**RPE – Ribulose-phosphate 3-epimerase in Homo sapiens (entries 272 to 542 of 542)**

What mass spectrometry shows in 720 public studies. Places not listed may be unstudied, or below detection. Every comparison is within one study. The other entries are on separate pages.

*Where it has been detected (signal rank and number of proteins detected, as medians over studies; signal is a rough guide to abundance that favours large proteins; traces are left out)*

- CD34+ bone marrow cells — #2200 of 4100 (1 study)
- KG-1 cells — #2600 of 6000 (1 study)
- liver metastasis — #2800 of 7000 (1 study)
- AC16 cells (Homo sapiens with Severe acute respiratory syndrome coronavirus 2) — #2200 of 4400 (1 study)
- EBC-1 cells — #2400 of 5000 (2 studies, 1900 to 2900)
- OECM-1 cells — #2800 of 6700 (1 study)
- pluripotent stem cell-derived neurons — #2200 of 4100 (1 study)
- iPS cells — #2900 of 7100 (2 studies)
- sperm — #1700 of 2600 (3 studies, 1300 to 3800)
- MEG-01 cells — #2900 of 7300 (2 studies, 2300 to 3600)
- colon cancer cells — #2700 of 6100 (1 study)
- peripheral blood mononuclear cells — #2800 of 6500 (2 studies, 1400 to 4200)
- cytotrophoblast progenitor cells — #1900 of 2900 (1 study)
- H1975 cells — #1900 of 3000 (1 study)
- cartilage chondrocytes — #1900 of 3100 (1 study)
- A431 cells — #2700 of 6200 (2 studies, 1600 to 3900)
- AC16 cells — #2800 of 6500 (2 studies, 1700 to 3900)
- LNCaP cells — #2800 of 6600 (3 studies, 1400 to 5000)
- iPSC-derived myoblasts — #2600 of 5700 (1 study)
- ABC-1 cells — #2000 of 3300 (1 study)
- OCI-AML5 cells — #2700 of 5900 (1 study)
- NB1 cells — #3200 of 8300 (2 studies, 2300 to 4100)
- KGN cells — #2400 of 4600 (2 studies, 2300 to 2400)
- SW620 cells — #3000 of 7200 (2 studies, 2400 to 3500)
- pericytes (Homo sapiens with Human immunodeficiency virus 1 with Severe acute respiratory syndrome coronavirus 2) — #2800 of 6500 (1 study)
- GAMG cells — #3000 of 7400 (1 study)
- peripheral blood leukemia cells — #2600 of 5600 (3 studies, 2400 to 2700)
- differentiated neural progenitor cells — #2700 of 5900 (1 study)
- SKM-1 cells — #2700 of 6000 (1 study)
- pancreas — #2800 of 6300 (2 studies, 1400 to 4200)
- JJN-3 cells — #3300 of 8400 (1 study)
- U251 cells — #2900 of 6600 (2 studies, 1700 to 4100)
- skin — #2100 of 3400 (5 studies, 1800 to 2800)
- RH36 cells — #2300 of 4300 (1 study)
- transplanted colon organoids — #2900 of 6700 (1 study)
- esophagus — #2700 of 5900 (2 studies, 2400 to 3000)
- 2102Ep cells — #2000 of 3200 (1 study)
- Flp-In 293 cells — #3100 of 7700 (1 study)
- breast — #2900 of 6600 (2 studies, 2200 to 3500)
- SH-SY5Y cells — #3100 of 7500 (9 studies, middle half 2600 to 4500)
- colon — #2400 of 4600 (4 studies, 680 to 2900)
- peripheral blood AML blasts — #2700 of 5500 (1 study)
- EGI-1 cells — #2700 of 5800 (1 study)
- induced neurons — #3000 of 6900 (2 studies, 2400 to 3600)
- IMR-32 cells — #2000 of 3200 (1 study)
- RC-K8 cells — #3200 of 7800 (1 study)
- LS180 cells — #3800 of 11000 (1 study)
- pericytes (Homo sapiens with Severe acute respiratory syndrome coronavirus 2) — #2900 of 6500 (1 study)
- SUM159PT cells — #2800 of 6000 (4 studies, 2100 to 3800)
- MCF7 and T47D cells — #3200 of 7400 (1 study)
- Tig120 fibroblasts — #2200 of 3500 (1 study)
- medulloblastoma — #3100 of 7200 (1 study)
- Caco-2 cells — #2500 of 4500 (5 studies, 1000 to 3700)
- NALM-6 cells — #3400 of 8100 (1 study)
- RS4;11 cells — #2800 of 5800 (1 study)
- ME-1 cells — #2800 of 5800 (1 study)
- high-grade glioma — #2500 of 4600 (1 study)
- aortic valve — #2300 of 3800 (1 study)
- frontal lobe — #2000 of 3000 (1 study)
- HK-2 cells (Homo sapiens with Severe acute respiratory syndrome coronavirus 2) — #2500 of 4300 (1 study)
- A549-hACE2 cells — #3100 of 6700 (1 study)
- RKO cells — #3200 of 7300 (3 studies, 2000 to 3500)
- cardiac organoids — #3100 of 6600 (1 study)
- SK-N-SH cells (Homo sapiens with Japanese encephalitis virus) — #2100 of 3200 (1 study)
- thymus — #2100 of 3100 (1 study)
- A549-hACE2 cells (Homo sapiens with Severe acute respiratory syndrome coronavirus 2) — #3100 of 6700 (1 study)
- Hep3B2.1-7 cells — #3100 of 6600 (1 study)
- placental villi (Homo sapiens with Zika virus) — #2200 of 3200 (1 study)
- 451Lu cells — #2400 of 4000 (1 study)
- MIA PaCa-2 cells — #2800 of 5200 (11 studies, middle half 1600 to 3200)
- hippocampus — #2600 of 4700 (2 studies, 2400 to 2800)
- primary hepatocytes — #2800 of 5400 (2 studies)
- adipocytes — #2400 of 3700 (2 studies, 2000 to 2700)
- HFFF-TERT fibroblasts (Homo sapiens with human cytomegalovirus) — #2900 of 5800 (1 study)
- TT cells — #3500 of 8100 (1 study)
- ML-2 cells — #3000 of 5800 (1 study)
- T2 cells — #2700 of 4700 (1 study)
- SQ20B cells — #2200 of 3200 (1 study)
- acute myeloid leukemia cells — #2600 of 4300 (1 study)
- SK-N-SH cells (Homo sapiens with West Nile virus) — #2200 of 3200 (1 study)
- hepatocyte-like cells — #2200 of 3300 (1 study)
- paraganglioma — #2300 of 3500 (1 study)
- granulosa cells — #2700 of 4600 (1 study)
- HPAF-II cells — #2400 of 3800 (2 studies, 1700 to 3200)
- iPSC-derived dopaminergic neurons — #3700 of 8800 (1 study)
- memory T cells — #3000 of 5500 (1 study)
- tumor pericytes — #3000 of 5600 (1 study)
- cerebral cortex — #3000 of 5600 (3 studies, 1600 to 3300)
- skin-derived mast cells — #2600 of 4100 (1 study)
- naive T cells — #2900 of 5400 (1 study)
- MDA-MB-231 cells — #3100 of 6100 (10 studies, middle half 2200 to 3700)
- brain — #2800 of 4700 (3 studies, 1700 to 3300)
- HT-1080 cells — #3300 of 6600 (4 studies, 2200 to 4700)
- enteroids — #3200 of 6300 (1 study)
- BE(2)-C cells — #3000 of 5400 (2 studies, 1900 to 4200)
- gastric cancer cell lines — #3500 of 7500 (1 study)
- left atrium — #3000 of 5300 (1 study)
- prefrontal cortex — #2900 of 5100 (2 studies, 890 to 5000)
- NCI-H1568 cells — #3500 of 7200 (1 study)
- SNU-423 cells — #3400 of 6600 (1 study)
- embryoid bodies — #4000 of 9500 (1 study)
- U1 cells (Homo sapiens with Human immunodeficiency virus 1) — #3300 of 6400 (1 study)
- iPSC-derived neuronal cells — #3600 of 7600 (1 study)
- synovial membrane — #3500 of 7000 (1 study)
- oral squamous cell carcinoma — #2800 of 4600 (1 study)
- induced hepatocytes — #3200 of 5900 (1 study)
- SK-N-BE(2) cells — #3200 of 6000 (1 study)
- SD-1 cells — #3200 of 5700 (1 study)
- prostate cancer organoids — #3500 of 7100 (1 study)
- Huh7 cells (Homo sapiens with Severe acute respiratory syndrome coronavirus 2) — #2700 of 4200 (1 study)
- ARPE-19 cells — #3400 of 6600 (2 studies, 2000 to 4800)
- 1321N1 cells — #4400 of 11000 (1 study)
- MOLT-4 cells — #3200 of 5600 (2 studies, 3000 to 3300)
- kidney cortex — #3400 of 6200 (1 study)
- vertebra — #3300 of 5700 (1 study)
- HaCaT cells (Homo sapiens with Human alphaherpesvirus 1) — #3300 of 5800 (1 study)
- cortical organoids — #3200 of 5500 (2 studies, 3100 to 3300)
- ovarian clear cell carcinoma cells — #3400 of 6100 (1 study)
- Kasumi-1 cells — #3300 of 5900 (1 study)
- HBEC3-KT cells — #3000 of 4600 (1 study)
- cholangiocytes — #3800 of 7500 (1 study)
- substantia nigra — #3100 of 5000 (2 studies, 2700 to 3400)
- left ventricle — #3100 of 5000 (3 studies, 2500 to 3400)
- OVCAR-8 cells — #3400 of 6000 (1 study)
- right atrium — #3200 of 5200 (2 studies, 3000 to 3400)
- lung tumor — #3600 of 6600 (3 studies, 2300 to 4200)
- MDA-MB-468 cells — #3600 of 6700 (3 studies, 1300 to 4600)
- A549 cells (Homo sapiens with Simian adenovirus Y25 with Severe acute respiratory syndrome coronavirus 2) — #3600 of 6400 (1 study)
- foreskin fibroblasts — #3400 of 6000 (2 studies, 1900 to 5000)
- BT-549 cells — #3800 of 7500 (1 study)
- DKFZ-BT40 cells — #3400 of 5600 (1 study)
- iPSC-derived neural cells — #4100 of 8300 (1 study)
- ovarian carcinoma — #3000 of 4400 (1 study)
- NCI-H929 cells — #4200 of 8500 (1 study)
- HMC3 cells — #4000 of 8100 (2 studies, 3600 to 4500)
- JeKo-1 cells — #3400 of 5500 (1 study)
- Capan-2 cells — #3200 of 4900 (1 study)
- CA1 region of hippocampus — #3300 of 5300 (1 study)
- 293T cells — #3300 of 5400 (2 studies, 1500 to 5200)
- PSN1 cells — #4300 of 8900 (1 study)
- pericytes — #3700 of 6500 (1 study)
- A549 cells (Homo sapiens with Human adenovirus C serotype 5) — #3400 of 5600 (1 study)
- iPSC-derived retinal pigment epithelium — #4000 of 7600 (1 study)
- UT-7 cells — #3600 of 5900 (1 study)
- adrenal gland — #3500 of 5600 (2 studies, 2000 to 4900)
- PNT1A cells — #3400 of 5300 (1 study)
- perirhinal cortex — #3300 of 4900 (1 study)
- iPSC-derived neurons — #3800 of 6600 (1 study)
- aortic smooth muscle cells — #3400 of 5300 (1 study)
- myotubes — #3300 of 4800 (1 study)
- fibroblasts — #4000 of 7000 (4 studies, 2300 to 4600)
- HFFF-TERT fibroblasts — #4000 of 6900 (2 studies, 3700 to 4200)
- Ewing sarcoma xenograft tumors (Homo sapiens with Mus musculus) — #3600 of 5600 (1 study)
- IMR-90 cells — #4200 of 7500 (1 study)
- HFFF2 cells — #4000 of 6700 (1 study)
- urothelial cells — #4300 of 7500 (1 study)
- HFFF-TERT fibroblasts (Homo sapiens with Vaccinia virus) — #4200 of 6900 (2 studies, 4000 to 4400)
- A-498 cells — #4300 of 7400 (1 study)
- head and neck squamous cell carcinoma tumor — #4800 of 9200 (1 study)
- fibroblasts (Homo sapiens with Murine respirovirus) — #4300 of 7300 (1 study)
- tumor — #4000 of 6200 (1 study)
- renal proximal tubular epithelial cells (Homo sapiens with BK polyomavirus) — #4400 of 7500 (1 study)
- HFFF2 cells (Homo sapiens with Human betaherpesvirus 5) — #4300 of 6800 (1 study)
- SU.86.86 cells — #4600 of 7900 (1 study)
- Calu-3 cells — #4400 of 7400 (2 studies, 4200 to 4700)
- renal proximal tubular epithelial cells — #4500 of 7500 (1 study)
- iPSC-derived cardiac cells — #4300 of 6800 (1 study)
- kidney tubulointerstitium — #4300 of 6800 (1 study)
- pancreatic neuroendocrine neoplasm — #4300 of 7000 (1 study)
- SNU-C5 cells — #4600 of 8000 (1 study)
- iPSC-derived microglia — #4200 of 6500 (3 studies, 1000 to 4200)
- urothelial cells (Homo sapiens with BK polyomavirus) — #4500 of 7500 (1 study)
- SNU-C5 cells (Homo sapiens with Escherichia coli) — #5000 of 9100 (1 study)
- fibroblasts (Homo sapiens with human cytomegalovirus) — #4200 of 6600 (1 study)
- embryonic stem cells — #5000 of 9000 (3 studies, 1800 to 5100)
- kidney tubular epithelial cells — #5000 of 9200 (1 study)
- cancer cell lines — #4400 of 6900 (2 studies, 4300 to 4500)
- GSC456 glioblastoma stem cells — #4400 of 7000 (1 study)
- cultured cancer cells — #4900 of 8300 (1 study)
- iPSC-derived astrocytes (Homo sapiens with JC polyomavirus) — #4800 of 7600 (1 study)
- HEK293 Flp-In cells — #5100 of 8400 (1 study)
- KBM-7 cells — #4900 of 7500 (1 study)
- placenta barrier model — #4800 of 7000 (1 study)
- LM2 cells — #5000 of 7400 (1 study)
- 1BR3-hTERT cells — #5000 of 7400 (1 study)
- 293T cells (Homo sapiens with Severe acute respiratory syndrome coronavirus 2) — #5100 of 7600 (1 study)
- THP-1 macrophages (Homo sapiens with Vaccinia virus) — #5000 of 7200 (1 study)
- NCI-H660 cells — #6200 of 9500 (1 study)

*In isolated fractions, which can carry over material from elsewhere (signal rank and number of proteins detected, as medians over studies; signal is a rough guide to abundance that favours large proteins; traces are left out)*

- pancreatic ductal adenocarcinoma cells, secretome — #540 of 3100 (1 study)
- LS1034 cells, culture medium — #740 of 5700 (1 study)
- SW480 cells, culture medium — #750 of 5100 (1 study)
- PANC-1 cells, culture medium — #570 of 2800 (1 study)
- MDA-MB-231 cells, cytosol — #860 of 4200 (1 study)
- fibroblasts, cytosol — #1400 of 6100 (1 study)
- fibroblasts, cytosol (Homo sapiens with Murine respirovirus) — #1400 of 5900 (1 study)
- IMR-90 cells, soluble fraction — #1600 of 7100 (1 study)
- HEK293F cells, cytoplasm — #1500 of 5700 (1 study)
- engineered vascular tissue, soluble extract — #2300 of 8100 (1 study)

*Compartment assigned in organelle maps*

- cytosol — U2OS cells, HEK293 cells, SGBS adipocytes, A549 cells

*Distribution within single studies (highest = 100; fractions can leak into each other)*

- haematopoietic and lymphoid cancer cell lines 100, large intestine cancer cell lines 63, skin cancer cell lines 61, stomach cancer cell lines 57, down to biliary tract cancer cell lines 34
- MM1 cells 100, Mono-Mac-6 cells 92, OCI-AML2 cells 79, THP-1 cells 78, down to UT-7 cells 18
- COR-L24 cells 100, TT cells 26, SU.86.86 cells 10, KYSE-270 cells 4
- pelvis 100, vertebra 40, skull 36
- U2OS cells 100, RPE1 cells 61, HCT116 cells 44, HEK293T cells 37
- Hep3B cells 100, SNU-387 cells 84, PH5CH hepatocytes 65, HLE cells 62, down to HuH-6 cells 29
- HPAC cells 100, Panc 10.05 cells 59, SW1990 cells 37, AsPC-1 cells 30, down to MIA PaCa-2 cells 23
- NCI-H23 cells culture medium 100, NCI-H1975 cells culture medium 62, NCI-H1437 cells culture medium 34
- PANC-1 cells 100, PANC-1 and stellate cell co-culture 86
- PANC-1 cells 100, PANC-1 and stellate cell co-culture 94, pancreatic stellate cells 44
- fractions of neural stem cells: cytosol 100, whole 83, nucleus 35
- fractions of HEK293T cells: whole 100, microsomes 69, REEP5-positive ER membrane vesicles 48

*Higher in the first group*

- gemcitabine (20 nM, 24 h) vs untreated [human A375 melanoma cells]: 1.5-fold (n=3)
- 3D culture vs 2D adherent culture, control shGFP cells [human A673 Ewing sarcoma cells]: 1.4-fold (n=3)
- SARS-CoV-2 infection vs mock [primary human brain astrocytes cultured from healthy cortical tissue]: 1.4-fold (n=3)
- SARS-CoV-2 infection (24 h) vs mock [human Calu-3 cells]: 1.7-fold (n=3)
- Inflachromene (5 days) vs untreated [proliferative early-passage human IMR90 lung fibroblasts]: 2.5-fold (n=3)
- heat shock (1 h recovery) vs mock shock [NP-40-soluble proteins of human K562 cells]: 1.4-fold (n=3)
- RMC-7977 (168 h) vs DMSO [human PANC-1 pancreatic cancer cells]: 1.5-fold (n=3)
- day 59 duct-like organoids vs day 13 pancreatic progenitors [pancreatic cells differentiated in vitro from human embryonic stem cell line HUES8]: 1.5-fold (n=3)
- 5 uM brequinar (7 days) vs DMSO [human PaTu-8902 pancreatic cancer cells]: 1.4-fold (n=3)
- signet ring carcinoma cells vs non-cancerous epithelial cells [laser-microdissected cells from formalin-fixed prostate tissue of a patient with signet ring cell carcinoma]: 2.3-fold (n=3)
- olaparib plus abiraterone (24 h) vs untreated [patient-derived organoids from metastatic prostate cancer (line B110L)]: 2.2-fold (n=2)
- ZNF217 knockout vs wild type [human RC-K8 lymphoma cell clones]: 1.4-fold (n=4)
- STAU1 knockdown vs control [human RD embryonal rhabdomyosarcoma cells]: 1.8-fold (n=3)
- day 18 vs day 0 of neuronal induction, 2D culture [human ReNcell neural stem cells differentiated into neurons]: 1.4-fold (n=2)
- 10 µM TBBPS vs DMSO (8 days) [in vitro differentiated human SGBS adipocytes]: 2.2-fold (n=4)
- 10 µM TCBPS vs DMSO (8 days) [in vitro differentiated human SGBS adipocytes]: 2-fold (n=4)
- synovial sarcoma vs undifferentiated pleomorphic sarcoma [formalin-fixed paraffin-embedded soft tissue sarcoma tumours from patients]: 1.8-fold (n=8)
- TNF plus cycloheximide (4 h) vs before treatment [culture supernatant of human THP-1 cells]: 2.7-fold (n=4)
- TNF plus cycloheximide (24 h) vs before treatment [culture supernatant of human THP-1 cells]: 3.2-fold (n=4)
- TBXT-inhibiting DARPin D4 vs control DARPin E3_5, both with IGFBP3 knockout [human UM-Chor1 chordoma cells expressing Cas9]: 1.9-fold (n=3)

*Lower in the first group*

- 22Rv1 prostate cancer cells vs benign RWPE-1 cells, both in MEM [human 22Rv1 prostate cancer cells vs human RWPE-1 benign prostate epithelial cells]: 1.5-fold (n=3)
- cortical organoids (IDMA medium) vs undifferentiated iPSCs [10-week cortical organoids differentiated from human induced pluripotent stem cells vs human induced pluripotent stem cells (UCLiOO017-A-1 line)]: 3.4-fold (n=3)
- cortical organoids (BrainPhys medium) vs undifferentiated iPSCs [10-week cortical organoids differentiated from human induced pluripotent stem cells vs human induced pluripotent stem cells (UCLiOO017-A-1 line)]: 3.1-fold (n=3)
- STM METTL3 inhibitor vs DMSO [cultured human cells]: 1.3-fold (n=4)
- MG132 vs DMSO in cysteine-free medium [human HEK293T cells]: 1.7-fold (n=4)
- acetaminophen vs DMSO vehicle [human HepG2 hepatoma cells]: 1.8-fold (n=3)
- MG132 (from 2 h after infection) vs no MG132, in vaccinia virus infection at 12 h [human HFFF-TERT fibroblasts]: 1.5-fold (n=3)
- Torin2 (24 h) vs DMSO [human HMC3 microglial cells]: 1.7-fold (n=3)
- Ngn2-induced neurons (18 days) vs hiPSCs [human hiPSC-derived Ngn2-induced neurons vs human hiPSCs]: 5.7-fold (n=2)
- day 10 vs day 0 of neuronal differentiation [H9 human embryonic stem cells differentiating into induced neurons by NGN2 induction]: 1.4-fold (n=2)
- day 12 vs day 0 of neuronal differentiation [H9 human embryonic stem cells differentiating into induced neurons by NGN2 induction]: 1.5-fold (n=2)
- day 7 of neuronal induction vs undifferentiated iPSCs [human iPSC-derived cells carrying doxycycline-inducible NGN2, cultured feeder-free]: 1.8-fold (n=3)
- day 14 of neuronal induction vs undifferentiated iPSCs [human iPSC-derived cells carrying doxycycline-inducible NGN2, cultured feeder-free]: 2.4-fold (n=3)
- iPSC 201B7 vs parental dermal fibroblasts [human induced pluripotent stem cells 201B7 vs human dermal fibroblasts HDF1388 in culture]: 1.7-fold (n=3)
- aneurysm tissue without thrombus vs control aorta [infrarenal abdominal aorta tissue from human adults]: quantified only in Control aorta (n=5)
- day 7 of differentiation vs day 0 iPSCs [human Ff-I01 iPSCs differentiated into hepatocyte-like cells in 2D culture]: 2.6-fold (n=3)
- day 9 of differentiation vs day 0 iPSCs [human Ff-I01 iPSCs differentiated into hepatocyte-like cells in 2D culture]: 2.4-fold (n=3)
- day 11 of differentiation vs day 0 iPSCs [human Ff-I01 iPSCs differentiated into hepatocyte-like cells in 2D culture]: 2.6-fold (n=3)
- day 13 of differentiation vs day 0 iPSCs [human Ff-I01 iPSCs differentiated into hepatocyte-like cells in 2D culture]: 3.1-fold (n=3); this study has 2 more such comparisons
- apical-out suspension culture vs Matrigel culture, both in differentiation medium for 6 days [human jejunal enteroids derived from adult stem cells]: 2.2-fold (n=4)
- erdafitinib-resistant vs parental [human JMSU1 bladder cancer cells]: 1.5-fold (n=3)
- activation for 18 h vs unstimulated [human Jurkat T cells]: 1.5-fold (n=3)
- hypoxia (1% O2, 48 h) then 5-day normoxic recovery vs normoxia at day 25 [iPSC-derived kidney organoids at day 25 of differentiation]: 1.5-fold (n=4)
- LNCaP prostate cancer cells vs benign RWPE-1 cells, both in MEM [human LNCaP prostate cancer cells vs human RWPE-1 benign prostate epithelial cells]: 1.8-fold (n=3)
- formalin-fixed paraffin-embedded vs fresh frozen preservation [WHO grade I meningioma tumour tissue from patients]: 2.5-fold (n=8)
- day 18 vs day 0 of neuronal induction, 3D culture [human ReNcell neural stem cells differentiated into neurons]: 1.3-fold (n=2)
- 500 nM decitabine vs untreated [human SKOV3-IP1 ovarian cancer cells]: 1.8-fold (n=3)
- MZ1-resistant vs parental [human SUM159 breast cancer cells]: 2.7-fold (n=4)
- PMA-differentiated M0 macrophages vs undifferentiated THP-1 monocytes [PMA-differentiated human THP-1 macrophages vs human THP-1 cells]: 1.8-fold (n=3)

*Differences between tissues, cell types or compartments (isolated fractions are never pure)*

- nucleus vs cytosol, resting cells [Homo sapiens CD4+ T cells]: 5.2-fold lower (n=3)
- membrane/organelle fraction vs cytosol, resting cells [Homo sapiens CD4+ T cells]: 4.3-fold lower (n=3)
- nuclear fraction vs cytoplasmic fraction [Homo sapiens HEK293F cells]: quantified only in cytoplasm input (n=4)
- microsomes vs cell lysate [human HEK293T cells expressing cleavable epitope-tagged REEP5]: 1.4-fold lower (n=3)
- nucleus vs whole cell input [human neural stem cells]: 2.4-fold lower (n=4)
- nucleus vs cytosol [human neural stem cells]: 2.8-fold lower (n=4)
- hSYN1::dTomato+ neurons vs SOX2::EGFP+ progenitors at day 40 [Homo sapiens]: 1.3-fold lower (n=3)
- hSYN1::dTomato+ neurons vs SOX2::EGFP+ progenitors at day 60 [Homo sapiens]: 1.3-fold lower (n=3)
- hSYN1::dTomato+ neurons vs SOX2::EGFP+ progenitors at day 90 [Homo sapiens]: 1.4-fold lower (n=3)
- PC3 vs 22RV1 cells, both vehicle controls in full medium [Homo sapiens]: 2-fold lower (n=2)
- skull vs pelvis [Homo sapiens]: 2.6-fold lower (n=15)